Effect of adding IL-5 during butyrate differentiation of human HL-60 clone 15 cells

HL-60 clone 15 cells were differentiated toward eosinophil-like cells for 5 days with 0.5 mM sodium butyrate, either alone or with 50 ng/mL IL-5 added. IL-5 is the main cytokine supporting eosinophil development. Whole-cell lysates were measured by label-free data-independent acquisition mass spectrometry.

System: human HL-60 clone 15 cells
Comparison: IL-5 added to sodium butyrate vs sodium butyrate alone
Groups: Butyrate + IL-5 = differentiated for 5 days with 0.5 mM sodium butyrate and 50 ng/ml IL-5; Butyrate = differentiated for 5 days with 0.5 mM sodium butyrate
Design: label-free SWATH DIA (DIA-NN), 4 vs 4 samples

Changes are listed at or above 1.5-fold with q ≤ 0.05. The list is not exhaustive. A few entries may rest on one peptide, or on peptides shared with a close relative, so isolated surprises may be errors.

Of 4604 proteins compared, 2 were higher and none lower in “Butyrate + IL-5” than in “Butyrate”.

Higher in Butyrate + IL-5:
HPGD (15-hydroxyprostaglandin dehydrogenase [NAD(+)]): 3x, 4/4 agree, q=0.03; SAMSN1 (SAM domain-containing protein SAMSN-1): 1.8x, 4/4 agree, q=0.03.

Adding IL-5 changes very little in the proteome. The clearest effect is a further rise of 15-hydroxyprostaglandin dehydrogenase, the enzyme that inactivates prostaglandins, together with the adaptor SAMSN1.